== Whole-eye proteome of adult bbs1 knockout zebrafish compared with wild type ==

Bbs1 is a core subunit of the BBSome, a protein complex that traffics membrane proteins into and out of primary cilia; photoreceptor outer segments are modified cilia, and loss of BBS1 causes retinal degeneration in Bardet-Biedl syndrome. Single whole eyes from adult zebrafish carrying a CRISPR-generated bbs1 frameshift allele, outcrossed over several generations, were compared with eyes of wild-type controls by label-free shotgun proteomics.

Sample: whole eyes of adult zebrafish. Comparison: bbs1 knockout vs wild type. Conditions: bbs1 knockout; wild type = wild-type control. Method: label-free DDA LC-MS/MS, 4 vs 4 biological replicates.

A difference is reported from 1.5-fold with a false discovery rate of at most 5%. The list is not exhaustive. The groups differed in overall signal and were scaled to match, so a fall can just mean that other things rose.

Of 2675 proteins compared, 143 were higher and 145 lower in “bbs1 knockout” than in “wild type”.

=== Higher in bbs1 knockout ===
Symbol,Protein name,Fold,Replicates agreeing,q
ncam3,Neural cell adhesion molecule 3,17×,2/2,0.0008
pdcd4a,Programmed cell death protein 4,10×,4/4,0.0003
osbpl7,Oxysterol-binding protein-like 7,10×,4/4,0.01
wdr44,WD repeat-containing protein 44,9.1×,4/4,0.005
gpc1b,Glypican-1,8.8×,2/2,0.02
prss16,Serine protease 16,8.6×,4/4,0.009
psmb7,Proteasome subunit beta,6.9×,4/4,0.005
slc24a1,Solute carrier family 24 member 1,6.9×,4/4,0.008
bzw1a,eIF5-mimic protein 2-A,6.9×,4/4,0.0003
LOC100534815,Uncharacterized protein,6.8×,4/4,0.01
ctsk,Cathepsin K,6×,2/2,0.04
tes,Testin,6×,4/4,0.008
cryba1l1,"Crystallin, beta A1,-like 1",5.9×,4/4,0.005
arg1,Arginase,5.5×,4/4,0.01
zgc:92380,Zgc:92380,5.3×,4/4,0.005
get3,ATPase GET3,5.3×,4/4,0.01
cadm4,Cell adhesion molecule 4,5.2×,4/4,0.03
mipb,Aquaporin-0b,5.2×,4/4,0.008
ptpa,Serine/threonine-protein phosphatase 2A activator,4.9×,4/4,0.006
psmd14,26S proteasome regulatory subunit RPN11,4.9×,4/4,0.004
pea15,15 kDa phosphoprotein enriched in astrocytes,4.7×,4/4,0.0007
sec14l8,SEC14-like lipid-binding 8,4.7×,4/4,0.02
capza1a,F-actin-capping protein subunit alpha,4.7×,4/4,0.0002
lrrc20,Leucine-rich repeat-containing 20,4.6×,4/4,0.02
mylka,"Myosin light chain kinase, smooth muscle",4.6×,4/4,0.01
ctsla,Cathepsin La,4.5×,4/4,0.03
capza1b,F-actin-capping protein subunit alpha,4.4×,4/4,0.002
lctla,Lactase-like a,4.4×,4/4,0.005
gstk1,Glutathione S-transferase kappa,4.3×,4/4,0.001
prpsap1,Phosphoribosyl pyrophosphate synthetase-associated protein 1,4.2×,3/3,0.04
sephs1,"Selenide, water dikinase 1",3.9×,4/4,0.02
ganab,"Glucosidase, alpha",3.7×,4/4,0.02
stoml2,Stomatin (EPB72)-like 2,3.4×,4/4,0.04
ech1,"Enoyl CoA hydratase 1, peroxisomal",3.3×,4/4,0.03
dhrs12,Dehydrogenase/reductase (SDR family) member 12,3.3×,4/4,0.03
iars1,Isoleucyl-tRNA synthetase,3.2×,4/4,0.02
rnaset2,Ribonuclease T2,3.1×,4/4,0.02
ctsa,Carboxypeptidase,3.1×,4/4,0.008
gapdh,Glyceraldehyde-3-phosphate dehydrogenase,3.1×,4/4,0.03
zgc:113828,,3.1×,4/4,0.05
hsbp1b,Heat shock factor-binding protein 1b,3×,4/4,0.009
smc5,Structural maintenance of chromosomes protein 5,2.9×,4/4,0.008
bgnb,Biglycan,2.9×,4/4,0.05
cdh2,Cadherin-2,2.9×,4/4,0.004
arhgap1,Rho GTPase-activating protein 1,2.9×,4/4,0.04
plaa,Phospholipase A2-activating protein,2.9×,4/4,0.03
cmpk,UMP-CMP kinase,2.8×,4/4,0.01
eppk1,Epiplakin 1,2.8×,4/4,0.04
gfpt1,Glutamine--fructose-6-phosphate transaminase (isomerizing),2.8×,4/4,0.04
gstm.3,Glutathione transferase,2.8×,4/4,0.04
lgals3a,"Lectin, galactoside-binding soluble 3a",2.8×,4/4,0.01
stx12l,"Syntaxin 12,-like",2.7×,4/4,0.03
cryba4,Beta-A4 crystallin,2.7×,4/4,0.005
tkfc,ATP-dependent dihydroxyacetone kinase,2.7×,4/4,0.01
abat,(S)-3-amino-2-methylpropionate transaminase,2.7×,4/4,0.03
ak3,"GTP:AMP phosphotransferase AK3, mitochondrial",2.7×,4/4,0.03
cat,Catalase,2.7×,4/4,0.03
ppp3ccb,Serine/threonine-protein phosphatase,2.6×,4/4,0.01
rdh5,Retinol dehydrogenase 5 (11-cis/9-cis),2.6×,4/4,0.04
cth,Cystathionine gamma-lyase,2.5×,4/4,0.04
map1aa,Microtubule-associated protein 1Aa,2.5×,4/4,0.03
crygnb,Gamma-crystallin N-B,2.5×,4/4,0.004
rtn1b,Reticulon,2.4×,4/4,0.01
myh7,Myosin heavy chain 7,2.4×,4/4,0.05
eif3eb,Eukaryotic translation initiation factor 3 subunit E,2.4×,4/4,0.05
ppt1,Palmitoyl-protein hydrolase 1,2.4×,4/4,0.03
wu:fi12h07,Uncharacterized protein LOC550326 precursor,2.4×,4/4,0.02
mvp,Major vault protein,2.3×,4/4,0.03
ckmt1,Creatine kinase,2.3×,4/4,0.03
chmp4c,Charged multivesicular body protein 4c,2.3×,4/4,0.01
dynlrb1,Dynein light chain roadblock,2.3×,4/4,0.01
actr2a,Actin-related protein 2,2.2×,4/4,0.03
cct3,T-complex protein 1 subunit gamma,2.2×,4/4,0.006
aldh5a1,"Aldehyde dehydrogenase 5 family, member A1 (succinate-semialdehyde dehydrogenase)",2.2×,4/4,0.04
cnga1b,Cyclic nucleotide-gated channel subunit alpha 1b,2.2×,4/4,0.04
ppp1caa,Serine/threonine-protein phosphatase,2.2×,4/4,0.007
actl6a,Actin-like 6A,2.2×,4/4,0.03
cd2ap,CD2-associated protein,2.2×,4/4,0.05
atp6v1ab,H(+)-transporting two-sector ATPase,2.2×,4/4,0.01
sf3a3,"Splicing factor 3a, subunit 3",2.1×,4/4,0.05
dpysl5a,Collapsin response mediator protein 5.1,2.1×,4/4,0.002
crygm3,"Crystallin, gamma M3",2.1×,4/4,0.03
ctsd,Cathepsin D,2.1×,4/4,0.006
idh1,Isocitrate dehydrogenase,2.1×,4/4,0.006
prdx4,Peroxiredoxin 4,2.1×,4/4,0.04
ntm,Neurotrimin,2.1×,4/4,0.03
cryba1b,"Crystallin, beta A1b",2.1×,4/4,0.03
capgb,"Capping protein (actin filament), gelsolin-like b",2.1×,4/4,0.009
alpl,Alkaline phosphatase,2.1×,4/4,0.01
sagb,S-antigen,2×,4/4,0.009
erp44,Endoplasmic reticulum protein 44,2×,4/4,0.04
tubb2,Tubulin beta chain,2×,4/4,0.01
rpl4,Ribosomal protein L4,1.9×,4/4,0.02
sypa,Synaptophysin a,1.9×,4/4,0.02
sv2a,Synaptic vesicle glycoprotein 2A,1.9×,4/4,0.04
pgm2,Phosphoglucomutase 2,1.9×,4/4,0.05
znf1035,Zinc finger protein 1035,1.9×,4/4,0.01
lsm8,U6 snRNA-associated Sm-like protein LSm8,1.9×,4/4,0.03
tuba2,Tubulin alpha chain,1.8×,4/4,0.002
glula,Glutamine synthetase,1.8×,4/4,0.03
pcxa,Pyruvate carboxylase,1.8×,4/4,0.03
sdcbp2,Sdcbp protein,1.8×,4/4,0.03
psmb5,Proteasome subunit beta,1.8×,4/4,0.03
rpsa,Small ribosomal subunit protein uS2,1.7×,4/4,0.05
gapdhs,Glyceraldehyde-3-phosphate dehydrogenase,1.7×,4/4,0.02
vcp,Transitional endoplasmic reticulum ATPase,1.7×,4/4,0.04
si:ch211-59p23.1,,1.7×,4/4,0.008
leg1a,Protein leg1a,1.7×,4/4,0.03
stra6,Receptor for retinol uptake stra6,1.7×,4/4,0.04
gsna,Actin-depolymerizing factor,1.7×,4/4,0.01
rpe65a,Retinoid isomerohydrolase,1.7×,4/4,0.02
sfxn3,Sidoreflexin,1.7×,4/4,0.05
ckmb,Creatine kinase,1.7×,4/4,0.03
myh9b,"Myosin, heavy chain 9b, non-muscle",1.6×,4/4,0.01
eif4a1a,RNA helicase,1.6×,4/4,0.01
gfap,Glial fibrillary acidic protein,1.6×,4/4,0.04
pdca,Phosducin a,1.6×,4/4,0.04
zgc:123103,Zgc:123103,1.5×,4/4,0.03
tubb4bl,Tubulin beta chain,1.5×,4/4,0.03
myl12.1,"Myosin, light chain 12, genome duplicate 1",1.5×,4/4,0.05
tuba8l3,Tubulin alpha chain,1.5×,4/4,0.04
fabp4b,Adipocyte fatty acid-binding protein,1.5×,4/4,0.02

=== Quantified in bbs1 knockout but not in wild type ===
Gene,Protein name,Replicates detected
glrx,Glutaredoxin (thioltransferase),4/4
lgals9l1,Galectin,4/4
neu3.2,Exo-alpha-sialidase,4/4
ctsc,Cathepsin C,4/4
gnsb,N-acetylglucosamine-6-sulfatase,4/4
tpp1,Tripeptidyl-peptidase 1,4/4
arhgef7b,Rho guanine nucleotide exchange factor (GEF) 7b,4/4
pdap1a,Pdgfa-associated protein 1a,4/4
zgc:63587,Uncharacterized protein LOC393431,4/4
rabif,Rab-interacting factor,4/4
efnb3a,Ephrin-B3a,4/4
slc8a1b,Sodium/calcium exchanger 1 isoform b,4/4
rpl5a,Ribosomal protein L5a,4/4
eif4a2,RNA helicase,4/4
fkbp1ab,Peptidylprolyl isomerase,4/4
ipo4,Importin 4,4/4
LOC565099,Epididymal secretory protein E1,4/4
apool,MICOS complex subunit,4/4
acta2,"Actin alpha 2, smooth muscle",4/4
vps13c,Vacuolar protein sorting 13 homolog C,4/4
A0A2R8RJQ6,Uncharacterized protein,4/4

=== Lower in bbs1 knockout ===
Gene,Name,Fold,Replicates agreeing,q
opn1sw1,Opn1sw1 protein,55×,4/4,0.0002
si:ch211-285j22.3,,26×,4/4,0.0003
reps1,RALBP1-associated Eps domain-containing 1,24×,4/4,0.0002
opn1sw2,"Opsin-1, short-wave-sensitive 2",16×,3/3,0.0002
grk7a,Rhodopsin kinase grk7a,15×,4/4,9e-06
si:ch73-167i17.6,,14×,4/4,0.0003
pdcb,Phosducin b,14×,3/3,0.0002
opn1mw1,Green-sensitive opsin-1,14×,4/4,0.001
gucy2d,Guanylate cyclase,14×,3/3,0.002
gngt2b,Guanine nucleotide-binding protein subunit gamma,13×,3/3,0.004
gnat2,Cone transducin alpha subunit,13×,4/4,2e-06
rgs9a,Regulator of G protein-signaling 9a,12×,4/4,0.0002
arr3b,Arrestin-C,11×,4/4,0.0002
gngt2a,Guanine nucleotide-binding protein subunit gamma,11×,3/3,0.0003
rps14,Ribosomal protein S14,10×,3/3,0.02
gfm1,"Elongation factor G, mitochondrial",9.9×,2/2,0.008
pdha1b,Pyruvate dehydrogenase E1 component subunit alpha,9.8×,4/4,0.004
hibadha,3-hydroxyisobutyrate dehydrogenase,9.1×,3/3,0.0006
A0A0G2KPX8,PALP domain-containing protein,7.9×,4/4,0.002
arg2,Arginase,7.6×,3/3,0.01
es1,"ES1 protein, mitochondrial",7.1×,4/4,0.0008
chchd3a,MICOS complex subunit,6.9×,3/3,0.02
gnb3b,Gnb3 protein,6.9×,4/4,2e-05
fscn2b,Fascin,6.4×,2/2,0.04
letm1,Leucine zipper-EF-hand-containing transmembrane protein 1,5.8×,4/4,0.001
ogdhl,Oxoglutarate dehydrogenase-like,5.2×,4/4,0.002
pde6c,Phosphodiesterase,4.9×,4/4,0.0001
slka,Non-specific serine/threonine protein kinase,4.8×,4/4,0.006
ddx1,ATP-dependent RNA helicase DDX1,4.8×,4/4,0.01
A0A2R8Q6F5,Uncharacterized protein,4.5×,4/4,0.006
inaa,"Internexin neuronal intermediate filament protein, alpha a",4.3×,4/4,0.001
si:dkey-84h14.1,Si:dkey-84h14.1,4.3×,2/2,0.03
ognb,Mimecan,4.2×,3/3,0.02
prph2a,"Peripherin 2a (retinal degeneration, slow)",4.2×,4/4,0.008
actr10,Actin-related protein 10,4.1×,4/4,0.02
ndufa8,NADH dehydrogenase [ubiquinone] 1 alpha subcomplex subunit 8,4.1×,4/4,0.01
fam169ab,Family with sequence similarity 169 member Ab,4×,4/4,0.008
scly,Selenocysteine lyase,3.8×,4/4,0.007
si:ch211-173n18.3,,3.8×,3/3,0.007
gnb5b,Guanine nucleotide-binding protein subunit beta-5b,3.7×,4/4,0.001
scamp5b,Secretory carrier-associated membrane protein,3.7×,4/4,0.02
zfr,Zinc finger RNA-binding protein,3.7×,4/4,0.03
ewsr1b,EWS RNA-binding protein 1b,3.6×,4/4,0.04
cmasa,N-acylneuraminate cytidylyltransferase A,3.6×,4/4,0.04
acox3,Acyl-coenzyme A oxidase,3.3×,4/4,0.01
nup62l,Nucleoporin 62-like,3.3×,4/4,0.04
ppp3cca,Serine/threonine-protein phosphatase,3.2×,4/4,0.006
ewsr1a,EWS RNA-binding protein 1a,3.1×,4/4,0.01
slc12a7b,Solute carrier family 12 member 7b,3.1×,4/4,0.03
rcvrn2,Recoverin,3.1×,4/4,0.0003
rps25,Small ribosomal subunit protein eS25,3×,4/4,0.03
ago2,Protein argonaute-2,3×,4/4,0.01
ncaldb,Neurocalcin-delta B,2.9×,4/4,0.003
oplah,"5-oxoprolinase, ATP-hydrolysing",2.8×,4/4,0.04
cox5b1,Cytochrome c oxidase polypeptide Vb,2.8×,4/4,0.001
ranbp3b,RAN-binding protein 3b,2.7×,4/4,0.02
arr3a,Arrestin-C,2.7×,4/4,0.0001
ruvbl2,RuvB-like helicase,2.6×,3/3,0.03
psma4,Proteasome subunit alpha type,2.5×,4/4,0.04
nme2a,Nucleoside diphosphate kinase,2.5×,4/4,0.0008
aqp3a,Aquaglyceroporin-3,2.5×,4/4,0.04
erlin2,Erlin-2,2.4×,4/4,0.03
si:dkey-191g9.5,Si:dkey-191g9.5,2.4×,4/4,0.01
psmd4a,26S proteasome non-ATPase regulatory subunit 4,2.4×,4/4,0.03
rbp3,Retinol-binding protein 3,2.3×,4/4,0.01
cox5ab,Cytochrome c oxidase polypeptide Va,2.3×,4/4,0.008
ldhbb,L-lactate dehydrogenase B-B chain,2.3×,4/4,0.004
cox4i2,Cytochrome c oxidase subunit 4I2,2.2×,4/4,0.02
slc25a3a,"Solute carrier family 25 (Mitochondrial carrier phosphate carrier), member 3, like",2.2×,4/4,0.006
atp2b1b,Calcium-transporting ATPase,2.2×,4/4,0.03
aldh7a1,"Aldehyde dehydrogenase 7 family, member A1",2.2×,4/4,0.005
got2a,"Aspartate aminotransferase, mitochondrial",2.2×,4/4,0.002
ppa1a,Inorganic diphosphatase,2.2×,4/4,0.006
si:ch73-55i23.1,Phospholipase A(2),2.2×,4/4,0.04
ckmt2a,Creatine kinase,2.2×,4/4,0.009
atp5pf,"ATP synthase-coupling factor 6, mitochondrial",2.1×,4/4,0.05
grpel1,GrpE protein homolog,2.1×,4/4,0.004
nnt,Proton-translocating NAD(P)(+) transhydrogenase,2.1×,4/4,0.0002
opn1mw4,Green-sensitive opsin-4,2.1×,4/4,0.03
slc17a7b,Solute carrier family 17 member 7b,2.1×,4/4,0.04
guk1b,Guanylate kinase,2.1×,4/4,0.002
rps11,40S ribosomal protein S11,2.1×,4/4,0.02
ndufc2,NADH dehydrogenase [ubiquinone] 1 subunit C2,2.1×,4/4,0.02
dclk1a,Doublecortin-like kinase 1a,2.1×,4/4,0.05
ndufa4l,"NADH dehydrogenase (Ubiquinone) 1 alpha subcomplex 4, like",2×,4/4,0.004
etfb,Electron transfer flavoprotein subunit beta,2×,4/4,0.006
rps19,40S ribosomal protein S19,2×,4/4,0.03
atp5l,ATP synthase subunit,2×,4/4,0.008
pde6b,Phosphodiesterase,2×,4/4,0.02
atp1b2b,Sodium/potassium-transporting ATPase subunit beta,2×,4/4,0.04
cox6b2,Cytochrome c oxidase subunit,1.9×,4/4,0.04
pcmt,Protein-L-isoaspartate(D-aspartate) O-methyltransferase,1.9×,4/4,0.01
gpx1a,Glutathione peroxidase,1.9×,4/4,0.004
pde6a,Phosphodiesterase,1.9×,4/4,0.008
cs,Citrate synthase,1.9×,4/4,0.0005
si:ch1073-469d17.2,,1.9×,4/4,0.005
ndufa10,"NADH dehydrogenase [ubiquinone] 1 alpha subcomplex subunit 10, mitochondrial",1.9×,4/4,0.008
grk1a,G protein-coupled receptor kinase,1.9×,4/4,0.005
sdhb,"Succinate dehydrogenase [ubiquinone] iron-sulfur subunit, mitochondrial",1.8×,4/4,0.01
syt5a,Synaptotagmin Va,1.8×,4/4,0.02
gatd3,"Glutamine amidotransferase-like class 1 domain-containing protein 3, mitochondrial",1.8×,4/4,0.03
rcvrn3,Recoverin 3,1.8×,4/4,0.01
uqcrc2a,Ubiquinol-cytochrome c reductase core protein 2a,1.8×,4/4,0.02
ndufab1a,Acyl carrier protein,1.8×,4/4,0.02
hmgb2a,High mobility group box 2a,1.8×,4/4,0.03
atp5po,"ATP synthase subunit O, mitochondrial",1.7×,4/4,0.008
ckmt2b,Creatine kinase,1.7×,4/4,0.007
atp5meb,"ATP synthase subunit e, mitochondrial",1.7×,4/4,0.006
ndufa9a,NADH:ubiquinone oxidoreductase subunit A9a,1.7×,4/4,0.03
idh2,,1.7×,4/4,0.002
histh1l1,Histone H1 like,1.7×,4/4,0.02
acat1,"Acetyl-CoA acetyltransferase, mitochondrial",1.7×,4/4,0.005
sv2ba,Synaptic vesicle glycoprotein 2Ba,1.7×,4/4,0.03
rpl10a,Large ribosomal subunit protein uL1,1.7×,4/4,0.03
cyc,Cytochrome c,1.7×,4/4,0.01
sept6,Septin 6,1.7×,4/4,0.04
sub1b,Activated RNA polymerase II transcriptional coactivator p15,1.7×,4/4,0.01
atp5pd,"ATP synthase subunit d, mitochondrial",1.6×,4/4,0.004
ppa1b,Inorganic diphosphatase,1.6×,4/4,0.008
mdh2,Malate dehydrogenase,1.6×,4/4,0.01
zgc:163061,,1.6×,4/4,0.04
arl3l1,"ADP ribosylation factor-like GTPase 3, like 1",1.6×,4/4,0.006
uqcrb,Cytochrome b-c1 complex subunit 7,1.6×,4/4,0.02
cox7a2l,"Cytochrome c oxidase subunit 7A2-like, mitochondrial",1.6×,4/4,0.04
rps21,Small ribosomal subunit protein eS21,1.6×,4/4,0.05
cirbpb,Cirbp protein,1.6×,4/4,0.03
ndufv1,"NADH dehydrogenase [ubiquinone] flavoprotein 1, mitochondrial",1.6×,4/4,0.03
hnrnpd,Heterogeneous nuclear ribonucleoprotein D,1.6×,4/4,0.01
micos13,MICOS complex subunit MIC13,1.5×,4/4,0.02
hibadhb,3-hydroxyisobutyrate dehydrogenase,1.5×,4/4,0.03
eef1a1a,Elongation factor 1-alpha,1.5×,4/4,0.05
etfa,Electron transfer flavoprotein subunit alpha,1.5×,4/4,0.03

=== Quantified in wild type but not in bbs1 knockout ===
Gene name,Name,Replicates detected
atp5mea,"ATP synthase subunit e, mitochondrial",4/4
bfb,Complement component bfb,4/4
cplx4b,Complexin 4b,4/4
bbs2,BBSome complex member BBS2,4/4
arl2,ADP-ribosylation factor-like 2,4/4
bbs9,Bardet-Biedl syndrome 9,4/4
camsap2a,"Calmodulin-regulated spectrin-associated protein family, member 2a",4/4
bbs1,Bardet-Biedl syndrome 1,4/4
bbs4,Bardet-Biedl syndrome 4,4/4
wu:fk54g04,Uncharacterized protein LOC564090,4/4
cnga3a,Cyclic nucleotide-gated channel subunit alpha 3a,4/4
abi2b,Abl-interactor 2b,4/4
fam169aa,Family with sequence similarity 169 member Aa,4/4

Bbs1 and the other BBSome subunits Bbs2, Bbs4 and Bbs9 were detected only in wild-type eyes, consistent with the complex being unstable without Bbs1. Cone phototransduction proteins, including short- and medium-wave opsins, cone transducin (gnat2, gngt2a/b), pde6c, cone arrestin (arr3b) and grk7a, are much lower in mutants, while several lysosomal proteases (cathepsins C, D, K, L and tripeptidyl-peptidase 1) are higher. Mutant and control samples were run as separate blocks, and whole-eye dissection can carry varying amounts of lens and extraocular muscle, so smaller changes in such proteins should be treated with caution.